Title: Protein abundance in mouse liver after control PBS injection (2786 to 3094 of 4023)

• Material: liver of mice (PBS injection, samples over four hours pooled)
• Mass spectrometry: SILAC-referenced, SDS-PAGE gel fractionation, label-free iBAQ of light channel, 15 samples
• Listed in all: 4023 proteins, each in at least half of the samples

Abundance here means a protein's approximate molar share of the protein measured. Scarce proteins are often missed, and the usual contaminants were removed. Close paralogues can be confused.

2786. Serpina6 (Corticosteroid-binding globulin): 3.6 ppm
2787. Lnpep (Leucyl-cystinyl aminopeptidase): 3.6 ppm
2788. Osbpl1a (Oxysterol-binding protein-related protein 1): 3.6 ppm
2789. Saraf (Store-operated calcium entry-associated regulatory factor): 3.6 ppm, seen in 11 of 15
2790. Stxbp2 (Syntaxin-binding protein 2): 3.6 ppm
2791. Habp4 (Intracellular hyaluronan-binding protein 4): 3.6 ppm, seen in 12 of 15
2792. Atp6v0a1 (V-type proton ATPase 116 kDa subunit a 1): 3.6 ppm
2793. Myd88 (Myeloid differentiation primary response protein MyD88): 3.6 ppm, seen in 12 of 15
2794. Uqcc1 (Ubiquinol-cytochrome c reductase complex assembly factor 1): 3.6 ppm, seen in 12 of 15
2795. Prpsap2 (Phosphoribosyl pyrophosphate synthase-associated protein 2): 3.6 ppm, seen in 13 of 15
2796. 2200002D01Rik (RIKEN cDNA 2200002D01 gene): 3.5 ppm
2797. Eng (Endoglin): 3.5 ppm
2798. Septin10 (Septin-10): 3.5 ppm, seen in 14 of 15
2799. Glt28d2 (UDP-N-acetylglucosamine transferase subunit ALG13): 3.5 ppm, seen in 14 of 15
2800. Znf598 (E3 ubiquitin-protein ligase ZNF598): 3.5 ppm
2801. Cnot9 (CCR4-NOT transcription complex subunit 9): 3.5 ppm
2802. Gtf2b (Transcription initiation factor IIB): 3.5 ppm, seen in 10 of 15
2803. Fam151b (Protein FAM151B): 3.5 ppm
2804. Tax1bp1 (Tax1-binding protein 1 homolog): 3.5 ppm
2805. Polr2b (DNA-directed RNA polymerase II subunit RPB2): 3.5 ppm
2806. Igf2r (Cation-independent mannose-6-phosphate receptor): 3.5 ppm
2807. Pck2 (Phosphoenolpyruvate carboxykinase [GTP], mitochondrial): 3.5 ppm
2808. Mocos (Molybdenum cofactor sulfurase): 3.5 ppm
2809. Xrn2 (5'-3' exoribonuclease 2): 3.5 ppm
2810. Prpf3 (U4/U6 small nuclear ribonucleoprotein Prp3): 3.5 ppm
2811. Afg1l (AFG1-like ATPase): 3.5 ppm
2812. Abcd2 (ATP-binding cassette sub-family D member 2): 3.5 ppm, seen in 12 of 15
2813. Wrnip1 (ATPase WRNIP1): 3.5 ppm
2814. Rnmt (mRNA cap guanine-N(7) methyltransferase): 3.4 ppm, seen in 14 of 15
2815. Vps13a (Intermembrane lipid transfer protein VPS13A): 3.4 ppm
2816. Gak (Cyclin-G-associated kinase): 3.4 ppm
2817. Ripk1 (Receptor-interacting serine/threonine-protein kinase 1): 3.4 ppm
2818. Thumpd3 (tRNA (guanine(6)-N(2))-methyltransferase THUMP3): 3.4 ppm, seen in 10 of 15
2819. Slc25a16 (Solute carrier family 25 member 16): 3.4 ppm, seen in 13 of 15
2820. Mup21 (Major urinary protein 21): 3.4 ppm, seen in 11 of 15
2821. Uba6 (Ubiquitin-like modifier-activating enzyme 6): 3.4 ppm
2822. Ubxn7 (UBX domain-containing protein 7): 3.4 ppm, seen in 14 of 15
2823. Rad21 (Double-strand-break repair protein rad21 homolog): 3.4 ppm
2824. Fyco1 (FYVE and coiled-coil domain-containing protein 1): 3.4 ppm
2825. Cd2ap (CD2-associated protein): 3.4 ppm
2826. Rps16 (Small ribosomal subunit protein uS9): 3.3 ppm
2827. Rpl36 (Large ribosomal subunit protein eL36): 3.3 ppm, seen in 9 of 15
2828. Helz2 (3'-5' exoribonuclease HELZ2): 3.3 ppm
2829. Nme2 (Nucleoside diphosphate kinase B): 3.3 ppm
2830. Elac2 (Zinc phosphodiesterase ELAC protein 2): 3.3 ppm
2831. Nmrk1 (Nicotinamide riboside kinase 1): 3.3 ppm, seen in 11 of 15
2832. Insr (Insulin receptor): 3.3 ppm
2833. Rab4b (Ras-related protein Rab-4B): 3.3 ppm, seen in 13 of 15
2834. Ostc (Oligosaccharyltransferase complex subunit OSTC): 3.3 ppm, seen in 14 of 15
2835. Afm (Afamin): 3.3 ppm, seen in 14 of 15
2836. Zbed5 (SCAN domain containing 3): 3.3 ppm, seen in 14 of 15
2837. Arl2 (ADP-ribosylation factor-like protein 2): 3.3 ppm, seen in 13 of 15
2838. Bccip (BRCA2 and CDKN1A-interacting protein): 3.3 ppm, seen in 12 of 15
2839. Ccdc127 (Coiled-coil domain-containing protein 127): 3.3 ppm
2840. Appl1 (DCC-interacting protein 13-alpha): 3.3 ppm
2841. Dhx30 (ATP-dependent RNA helicase DHX30): 3.3 ppm
2842. Rdh16 (Retinol dehydrogenase 16): 3.2 ppm, seen in 11 of 15
2843. Stau1 (Double-stranded RNA-binding protein Staufen homolog 1): 3.2 ppm, seen in 14 of 15
2844. Tmem150a (Transmembrane protein 150A): 3.2 ppm, seen in 13 of 15
2845. Inf2 (Inverted formin-2): 3.2 ppm
2846. Gripap1 (GRIP1-associated protein 1): 3.2 ppm
2847. Arl5a (ADP-ribosylation factor-like protein 5A): 3.2 ppm, seen in 12 of 15
2848. Vps36 (Vacuolar protein-sorting-associated protein 36): 3.2 ppm, seen in 14 of 15
2849. Rtn4 (Reticulon-4): 3.2 ppm
2850. Pde12 (2',5'-phosphodiesterase 12): 3.2 ppm, seen in 14 of 15
2851. Rragc/Rragd (Ras-related GTP-binding protein C): 3.2 ppm, seen in 11 of 15
2852. Cab39l (Calcium-binding protein 39-like): 3.2 ppm
2853. Farp1 (FERM, ARHGEF and pleckstrin domain-containing protein 1): 3.2 ppm
2854. Pelo (Protein pelota homolog): 3.2 ppm, seen in 11 of 15
2855. Tsg101 (Tumor susceptibility gene 101 protein): 3.2 ppm, seen in 12 of 15
2856. Lman2l (VIP36-like protein): 3.2 ppm
2857. Galnt2 (Polypeptide N-acetylgalactosaminyltransferase 2): 3.2 ppm
2858. Ell (RNA polymerase II elongation factor ELL): 3.2 ppm, seen in 11 of 15
2859. Cstf3 (Cleavage stimulation factor subunit 3): 3.2 ppm
2860. Atp2a1 (Sarcoplasmic/endoplasmic reticulum calcium ATPase 1): 3.2 ppm
2861. Psap (Prosaposin): 3.2 ppm
2862. Ppm1f (Protein phosphatase 1F): 3.2 ppm, seen in 11 of 15
2863. Ndufab1 (Acyl carrier protein, mitochondrial): 3.2 ppm, seen in 8 of 15
2864. Rab22a (Ras-related protein Rab-22A): 3.2 ppm
2865. Klkb1 (Plasma kallikrein): 3.2 ppm
2866. Bag5 (BAG family molecular chaperone regulator 5): 3.2 ppm
2867. Baiap2l1 (BAR/IMD domain-containing adapter protein 2-like 1): 3.2 ppm
2868. Pisd (Phosphatidylserine decarboxylase proenzyme, mitochondrial): 3.2 ppm, seen in 14 of 15
2869. Cog5 (Conserved oligomeric Golgi complex subunit 5): 3.2 ppm
2870. Cwc22 (Pre-mRNA-splicing factor CWC22 homolog): 3.2 ppm, seen in 13 of 15
2871. Poldip3 (Polymerase delta-interacting protein 3): 3.2 ppm, seen in 14 of 15
2872. Gnpat (Dihydroxyacetone phosphate acyltransferase): 3.2 ppm
2873. Man1a2 (Mannosyl-oligosaccharide 1,2-alpha-mannosidase IB): 3.2 ppm
2874. Adap2 (Arf-GAP with dual PH domain-containing protein 2): 3.2 ppm, seen in 14 of 15
2875. Stk24 (Serine/threonine-protein kinase 24): 3.2 ppm
2876. Synj1 (Synaptojanin-1): 3.1 ppm
2877. Ppp1r12a (Protein phosphatase 1 regulatory subunit 12A): 3.1 ppm
2878. Msi2 (RNA-binding protein Musashi homolog 2): 3.1 ppm, seen in 11 of 15
2879. Pecam1 (Platelet endothelial cell adhesion molecule): 3.1 ppm
2880. Ube2z (Ubiquitin-conjugating enzyme E2 Z): 3.1 ppm, seen in 12 of 15
2881. Gtpbp4 (GTP-binding protein 4): 3.1 ppm
2882. Aamp (Angio-associated migratory cell protein): 3.1 ppm
2883. Cwc15 (Spliceosome-associated protein CWC15 homolog): 3.1 ppm
2884. Pcna (Proliferating cell nuclear antigen): 3.1 ppm, seen in 14 of 15
2885. Lclat1 (Lysocardiolipin acyltransferase 1): 3.1 ppm, seen in 14 of 15
2886. Itpr2 (Inositol 1,4,5-trisphosphate-gated calcium channel ITPR2): 3.1 ppm
2887. Myef2 (Myelin expression factor 2): 3.1 ppm, seen in 11 of 15
2888. Brox (BRO1 domain-containing protein BROX): 3.1 ppm
2889. Vkorc1l1 (Vitamin K epoxide reductase complex subunit 1-like protein 1): 3.1 ppm, seen in 14 of 15
2890. Timm13 (Mitochondrial import inner membrane translocase subunit Tim13): 3.1 ppm, seen in 9 of 15
2891. Son (Protein SON): 3.1 ppm
2892. Napsa (Napsin-A): 3.1 ppm, seen in 13 of 15
2893. Txndc12 (Thioredoxin domain-containing protein 12): 3.1 ppm, seen in 13 of 15
2894. Smarcd2 (SWI/SNF-related matrix-associated actin-dependent regulator of chromatin subfamily D member 2): 3.1 ppm
2895. Hip1 (Huntingtin-interacting protein 1): 3 ppm
2896. Cad (Multifunctional protein CAD): 3 ppm
2897. Kif21a (Kinesin-like protein KIF21A): 3 ppm
2898. Nr3c1 (Glucocorticoid receptor): 3 ppm
2899. Psme4 (Proteasome activator complex subunit 4): 3 ppm
2900. Sirt3 (NAD-dependent protein deacetylase sirtuin-3): 3 ppm, seen in 9 of 15
2901. Rpp30 (Ribonuclease P protein subunit p30): 3 ppm, seen in 13 of 15
2902. Slc39a7 (Zinc transporter SLC39A7): 3 ppm
2903. Mtm1 (Myotubularin): 3 ppm, seen in 14 of 15
2904. Chm (Rab proteins geranylgeranyltransferase component A 1): 3 ppm
2905. Rpl27 (Large ribosomal subunit protein eL27): 3 ppm, seen in 13 of 15
2906. Rhob (Rho-related GTP-binding protein RhoB): 3 ppm, seen in 14 of 15
2907. Strn3 (Striatin-3): 3 ppm, seen in 14 of 15
2908. Tbl1xr1 (F-box-like/WD repeat-containing protein TBL1XR1): 3 ppm, seen in 14 of 15
2909. Rabep1 (Rab GTPase-binding effector protein 1): 2.9 ppm
2910. Dhx36 (ATP-dependent DNA/RNA helicase DHX36): 2.9 ppm, seen in 14 of 15
2911. Thoc7 (THO complex subunit 7 homolog): 2.9 ppm, seen in 14 of 15
2912. Klc4 (Kinesin light chain 4): 2.9 ppm
2913. Hectd1 (E3 ubiquitin-protein ligase HECTD1): 2.9 ppm
2914. Ppp1r21 (Protein phosphatase 1 regulatory subunit 21): 2.9 ppm
2915. Amy2a5 (Pancreatic alpha-amylase 2a5): 2.9 ppm, seen in 14 of 15
2916. Yy1 (Transcriptional repressor protein YY1): 2.9 ppm
2917. Eif2ak2 (Interferon-induced, double-stranded RNA-activated protein kinase): 2.9 ppm
2918. Rabl3 (Rab-like protein 3): 2.9 ppm
2919. Abcg8 (ATP-binding cassette sub-family G member 8): 2.9 ppm, seen in 13 of 15
2920. Fhip2a (FHF complex subunit HOOK interacting protein 2A): 2.9 ppm
2921. Lcat (Phosphatidylcholine-sterol acyltransferase): 2.9 ppm, seen in 12 of 15
2922. Slmap (Sarcolemmal membrane-associated protein): 2.9 ppm
2923. Vps18 (Vacuolar protein sorting-associated protein 18 homolog): 2.9 ppm
2924. Slc16a10 (Monocarboxylate transporter 10): 2.9 ppm
2925. Pex26 (Peroxisome assembly protein 26): 2.9 ppm, seen in 13 of 15
2926. Vps16 (Vacuolar protein sorting-associated protein 16 homolog): 2.9 ppm
2927. Pgam2 (Phosphoglycerate mutase 2): 2.9 ppm
2928. Acp1 (Low molecular weight phosphotyrosine protein phosphatase): 2.9 ppm
2929. Yes1 (Tyrosine-protein kinase Yes): 2.9 ppm, seen in 12 of 15
2930. Rapgef4 (Rap guanine nucleotide exchange factor 4): 2.9 ppm
2931. Ccdc6 (Coiled-coil domain-containing protein 6): 2.9 ppm
2932. Palld (Palladin): 2.9 ppm
2933. Dnttip2 (Deoxynucleotidyltransferase terminal-interacting protein 2): 2.9 ppm, seen in 14 of 15
2934. Man2c1 (Alpha-mannosidase 2C1): 2.9 ppm
2935. Crlf3 (Cytokine receptor-like factor 3): 2.9 ppm
2936. Bcas2 (Pre-mRNA-splicing factor SPF27): 2.9 ppm, seen in 13 of 15
2937. Ranbp3 (Ran-binding protein 3): 2.9 ppm
2938. Tsnax (Translin-associated protein X): 2.9 ppm
2939. St3gal5 (Lactosylceramide alpha-2,3-sialyltransferase): 2.8 ppm
2940. Dsc2 (Desmocollin-2): 2.8 ppm
2941. Kdelr2 (ER lumen protein-retaining receptor 2): 2.8 ppm
2942. Plvap (Plasmalemma vesicle-associated protein): 2.8 ppm
2943. Mrpl49 (Large ribosomal subunit protein mL49): 2.8 ppm, seen in 14 of 15
2944. Ube2v2 (Ubiquitin-conjugating enzyme E2 variant 2): 2.8 ppm, seen in 9 of 15
2945. Rpl31 (Large ribosomal subunit protein eL31): 2.8 ppm, seen in 13 of 15
2946. Itgav (Integrin alpha-V): 2.8 ppm
2947. Lbr (Delta(14)-sterol reductase LBR): 2.8 ppm
2948. Rab4a (Ras-related protein Rab-4A): 2.8 ppm
2949. Ckap5 (Cytoskeleton-associated protein 5): 2.8 ppm
2950. Asap1 (Arf-GAP with SH3 domain, ANK repeat and PH domain-containing protein 1): 2.8 ppm
2951. Sart1 (U4/U6.U5 tri-snRNP-associated protein 1): 2.8 ppm
2952. Prrc2c (Protein PRRC2C): 2.8 ppm
2953. Psmg2 (Proteasome assembly chaperone 2): 2.8 ppm
2954. Nfxl1 (Nuclear transcription factor, X-box binding-like 1): 2.8 ppm
2955. Pex12 (Peroxisome assembly protein 12): 2.8 ppm
2956. Rpl30 (Large ribosomal subunit protein eL30): 2.8 ppm
2957. Wbp2 (WW domain-binding protein 2): 2.8 ppm, seen in 9 of 15
2958. Bpnt2 (Golgi-resident adenosine 3',5'-bisphosphate 3'-phosphatase): 2.8 ppm, seen in 12 of 15
2959. Vav2 (Guanine nucleotide exchange factor VAV2): 2.7 ppm
2960. Prmt1 (Protein arginine N-methyltransferase 1): 2.7 ppm
2961. Nudt6 (Nucleoside diphosphate-linked moiety X motif 6): 2.7 ppm, seen in 13 of 15
2962. Thrap3 (Thyroid hormone receptor-associated protein 3): 2.7 ppm
2963. Rars2 (Probable arginine--tRNA ligase, mitochondrial): 2.7 ppm, seen in 14 of 15
2964. Cpb2 (Carboxypeptidase B2): 2.7 ppm
2965. Fabp5 (Fatty acid-binding protein 5): 2.7 ppm, seen in 10 of 15
2966. Atp6v1f (V-type proton ATPase subunit F): 2.7 ppm, seen in 11 of 15
2967. Macf1 (Microtubule-actin cross-linking factor 1, isoforms 1/2/3/4): 2.7 ppm
2968. Ppp2r5d (Serine/threonine-protein phosphatase 2A 56 kDa regulatory subunit): 2.7 ppm
2969. Rabgap1 (Rab GTPase-activating protein 1): 2.7 ppm, seen in 14 of 15
2970. Fis1 (Mitochondrial fission 1 protein): 2.7 ppm, seen in 13 of 15
2971. Llgl2 (LLGL scribble cell polarity complex component 2): 2.7 ppm
2972. Isg15 (Ubiquitin-like protein ISG15): 2.7 ppm, seen in 11 of 15
2973. Ifih1 (Interferon-induced helicase C domain-containing protein 1): 2.7 ppm
2974. Gga1 (ADP-ribosylation factor-binding protein GGA1): 2.7 ppm, seen in 14 of 15
2975. Gpld1 (Phosphatidylinositol-glycan-specific phospholipase D): 2.7 ppm, seen in 14 of 15
2976. Nudt4/Nudt11/Nudt10 (Diphosphoinositol polyphosphate phosphohydrolase 2): 2.7 ppm, seen in 10 of 15
2977. Pi4ka (Phosphatidylinositol 4-kinase alpha): 2.7 ppm
2978. Usp7 (Ubiquitin carboxyl-terminal hydrolase 7): 2.7 ppm
2979. Add3 (Gamma-adducin): 2.7 ppm
2980. Exosc9 (Exosome complex component RRP45): 2.7 ppm, seen in 14 of 15
2981. Prkacb (cAMP-dependent protein kinase catalytic subunit beta): 2.6 ppm, seen in 14 of 15
2982. Q9CYI0 (Protein Njmu-R1): 2.6 ppm, seen in 11 of 15
2983. Esf1 (ESF1 homolog): 2.6 ppm, seen in 12 of 15
2984. Prox1 (Prospero homeobox protein 1): 2.6 ppm
2985. Gigyf2 (GRB10-interacting GYF protein 2): 2.6 ppm
2986. Golga5 (Golgin subfamily A member 5): 2.6 ppm, seen in 14 of 15
2987. Nup188 (Nucleoporin NUP188): 2.6 ppm, seen in 13 of 15
2988. Actr10 (Actin-related protein 10): 2.6 ppm, seen in 14 of 15
2989. Rab3gap1 (Rab3 GTPase-activating protein catalytic subunit): 2.6 ppm
2990. Cebpz (CCAAT/enhancer-binding protein zeta): 2.6 ppm
2991. Ctdsp1 (Carboxy-terminal domain RNA polymerase II polypeptide A small phosphatase 1): 2.6 ppm, seen in 11 of 15
2992. Cradd (Death domain-containing protein CRADD): 2.6 ppm, seen in 14 of 15
2993. Nbeal1 (Neurobeachin like 1): 2.6 ppm, seen in 14 of 15
2994. Dgat1 (Diacylglycerol O-acyltransferase 1): 2.5 ppm, seen in 14 of 15
2995. Chil3 (Chitinase-like protein 3): 2.5 ppm
2996. Carm1 (Histone-arginine methyltransferase CARM1): 2.5 ppm, seen in 10 of 15
2997. Ascc3 (Activating signal cointegrator 1 complex subunit 3): 2.5 ppm
2998. Slc10a5 (Sodium/bile acid cotransporter 5): 2.5 ppm, seen in 11 of 15
2999. Erlec1 (Endoplasmic reticulum lectin 1): 2.5 ppm
3000. Zc3h18 (Zinc finger CCCH domain-containing protein 18): 2.5 ppm
3001. Cyrib (CYFIP-related Rac1 interactor B): 2.5 ppm, seen in 11 of 15
3002. Stub1 (E3 ubiquitin-protein ligase CHIP): 2.5 ppm, seen in 11 of 15
3003. Huwe1 (E3 ubiquitin-protein ligase HUWE1): 2.5 ppm
3004. Zdhhc5 (Palmitoyltransferase ZDHHC5): 2.5 ppm, seen in 11 of 15
3005. Slc9a6 (Sodium/hydrogen exchanger 6): 2.5 ppm, seen in 13 of 15
3006. Abcb6 (ATP-binding cassette sub-family B member 6): 2.5 ppm, seen in 11 of 15
3007. Htatsf1 (17S U2 SnRNP complex component HTATSF1): 2.5 ppm
3008. Apod (Apolipoprotein D): 2.5 ppm
3009. Hmgn5 (High mobility group nucleosome-binding domain-containing protein 5): 2.5 ppm
3010. Prpf6 (Pre-mRNA-processing factor 6): 2.5 ppm
3011. Bnip3l (BCL2/adenovirus E1B 19 kDa protein-interacting protein 3-like): 2.5 ppm, seen in 14 of 15
3012. Rbm10 (RNA-binding protein 10): 2.5 ppm, seen in 14 of 15
3013. Raver1 (Ribonucleoprotein PTB-binding 1): 2.5 ppm, seen in 13 of 15
3014. Ndufb7 (NADH dehydrogenase [ubiquinone] 1 beta subcomplex subunit 7): 2.5 ppm, seen in 9 of 15
3015. Ghitm (Growth hormone-inducible transmembrane protein): 2.5 ppm
3016. Npc2 (NPC intracellular cholesterol transporter 2): 2.5 ppm, seen in 14 of 15
3017. Shoc2 (Leucine-rich repeat protein SHOC-2): 2.5 ppm
3018. Akap8 (A-kinase anchor protein 8): 2.5 ppm, seen in 11 of 15
3019. Wdr48 (WD repeat-containing protein 48): 2.4 ppm
3020. Wdr18 (WD repeat-containing protein 18): 2.4 ppm, seen in 11 of 15
3021. Gcc1 (GRIP and coiled-coil domain-containing protein 1): 2.4 ppm
3022. Dym (Dymeclin): 2.4 ppm, seen in 14 of 15
3023. Ogt (UDP-N-acetylglucosamine--peptide N-acetylglucosaminyltransferase 110 kDa subunit): 2.4 ppm
3024. Ank1 (Ankyrin-1): 2.4 ppm
3025. Cmtr1 (Cap-specific mRNA (nucleoside-2'-O-)-methyltransferase 1): 2.4 ppm
3026. Cyfip2 (Cytoplasmic FMR1-interacting protein 2): 2.4 ppm
3027. Nudcd1 (NudC domain-containing protein 1): 2.4 ppm
3028. Slc30a1 (Proton-coupled zinc antiporter SLC30A1): 2.4 ppm, seen in 11 of 15
3029. Stat2 (Signal transducer and activator of transcription 2): 2.4 ppm, seen in 13 of 15
3030. Ube2i (SUMO-conjugating enzyme UBC9): 2.4 ppm, seen in 9 of 15
3031. Pml (Protein PML): 2.4 ppm
3032. Amy1 (Alpha-amylase 1): 2.4 ppm, seen in 12 of 15
3033. Cyp39a1 (24-hydroxycholesterol 7-alpha-hydroxylase): 2.4 ppm, seen in 10 of 15
3034. Nmnat3 (Nicotinamide/nicotinic acid mononucleotide adenylyltransferase 3): 2.4 ppm, seen in 9 of 15
3035. Zc3h13 (Zinc finger CCCH domain-containing protein 13): 2.4 ppm, seen in 8 of 15
3036. Cert1 (Ceramide transfer protein): 2.4 ppm, seen in 13 of 15
3037. Ago1 (Protein argonaute-1): 2.4 ppm
3038. Polr2c (DNA-directed RNA polymerase II subunit RPB3): 2.4 ppm, seen in 8 of 15
3039. Ldlrap1 (Low density lipoprotein receptor adapter protein 1): 2.4 ppm, seen in 12 of 15
3040. Hcls1 (Hematopoietic lineage cell-specific protein): 2.4 ppm, seen in 14 of 15
3041. Dcakd (Dephospho-CoA kinase domain-containing protein): 2.4 ppm, seen in 9 of 15
3042. Pkn2 (Serine/threonine-protein kinase N2): 2.4 ppm
3043. Ggt5 (Glutathione hydrolase 5 proenzyme): 2.4 ppm
3044. Mfap1b/Mfap1a (Microfibrillar-associated protein 1B): 2.3 ppm, seen in 14 of 15
3045. Dctn5 (Dynactin subunit 5): 2.3 ppm, seen in 14 of 15
3046. Tbc1d24 (TBC1 domain family member 24): 2.3 ppm, seen in 9 of 15
3047. Arpc5 (Actin-related protein 2/3 complex subunit 5): 2.3 ppm, seen in 8 of 15
3048. Cyp7a1 (Cytochrome P450 7A1): 2.3 ppm, seen in 14 of 15
3049. Ltn1 (E3 ubiquitin-protein ligase listerin): 2.3 ppm
3050. Diaph2 (Protein diaphanous homolog 2): 2.3 ppm
3051. Bsdc1 (BSD domain-containing protein 1): 2.3 ppm
3052. Unc45a (Protein unc-45 homolog A): 2.3 ppm
3053. Naa35 (N-alpha-acetyltransferase 35, NatC auxiliary subunit): 2.3 ppm
3054. Jak1 (Tyrosine-protein kinase JAK1): 2.3 ppm
3055. Ube3c (Ubiquitin-protein ligase E3C): 2.3 ppm
3056. Cnot3 (CCR4-NOT transcription complex subunit 3): 2.3 ppm
3057. Hccs (Holocytochrome c-type synthase): 2.3 ppm
3058. Exoc3 (Exocyst complex component 3): 2.3 ppm
3059. Isg20l2 (Interferon-stimulated 20 kDa exonuclease-like 2): 2.3 ppm, seen in 11 of 15
3060. Gm11214: 2.3 ppm, seen in 10 of 15
3061. Itch (E3 ubiquitin-protein ligase Itchy): 2.3 ppm
3062. Wdr12 (Ribosome biogenesis protein WDR12): 2.2 ppm, seen in 13 of 15
3063. Tnxb (Tenascin X): 2.2 ppm
3064. Ifit1 (Antiviral innate immune response effector IFIT1): 2.2 ppm, seen in 12 of 15
3065. Safb2 (Scaffold attachment factor B2): 2.2 ppm
3066. Unc119b (Protein unc-119 homolog B): 2.2 ppm, seen in 14 of 15
3067. Ncbp3 (Nuclear cap-binding protein subunit 3): 2.2 ppm, seen in 14 of 15
3068. Birc6 (Dual E2 ubiquitin-conjugating enzyme/E3 ubiquitin-protein ligase BIRC6): 2.2 ppm
3069. Tmlhe (Trimethyllysine dioxygenase, mitochondrial): 2.2 ppm, seen in 12 of 15
3070. Ogfr (Opioid growth factor receptor): 2.2 ppm
3071. Mme (Neprilysin): 2.2 ppm
3072. Pik3ca (Phosphatidylinositol 4,5-bisphosphate 3-kinase catalytic subunit alpha isoform): 2.2 ppm
3073. Zhx3 (Zinc fingers and homeoboxes protein 3): 2.2 ppm
3074. Prcc (Papillary Renal Cell carcinoma (Translocation-associated)): 2.2 ppm, seen in 12 of 15
3075. Lipt1 (Lipoyl amidotransferase LIPT1, mitochondrial): 2.2 ppm
3076. Usp40 (Ubiquitin carboxyl-terminal hydrolase 40): 2.2 ppm, seen in 11 of 15
3077. Dnajb6 (DnaJ homolog subfamily B member 6): 2.2 ppm, seen in 9 of 15
3078. Gtpbp1 (GTP-binding protein 1): 2.2 ppm
3079. Smu1 (WD40 repeat-containing protein SMU1): 2.2 ppm
3080. Hcfc1 (Host cell factor 1): 2.2 ppm
3081. Emc4 (ER membrane protein complex subunit 4): 2.2 ppm, seen in 9 of 15
3082. Tppp3 (Tubulin polymerization-promoting protein family member 3): 2.2 ppm, seen in 11 of 15
3083. Ganc (Neutral alpha-glucosidase C): 2.2 ppm
3084. Eri3 (ERI1 exoribonuclease 3): 2.2 ppm
3085. Mboat7 (Membrane-bound acylglycerophosphatidylinositol O-acyltransferase MBOAT7): 2.2 ppm
3086. Vps53 (Vacuolar protein sorting-associated protein 53 homolog): 2.2 ppm
3087. Lrba (Lipopolysaccharide-responsive and beige-like anchor protein): 2.2 ppm
3088. Rbm22 (Pre-mRNA-splicing factor RBM22): 2.2 ppm, seen in 13 of 15
3089. Exoc4 (Exocyst complex component 4): 2.2 ppm
3090. Abhd10 (Palmitoyl-protein thioesterase ABHD10, mitochondrial): 2.1 ppm
3091. Gtf2f1 (General transcription factor IIF subunit 1): 2.1 ppm, seen in 12 of 15
3092. Myh8 (Myosin-8): 2.1 ppm
3093. Zzef1 (Zinc finger ZZ-type and EF-hand domain-containing protein 1): 2.1 ppm
3094. Mad2l1 (Mitotic spindle assembly checkpoint protein MAD2A): 2.1 ppm, seen in 13 of 15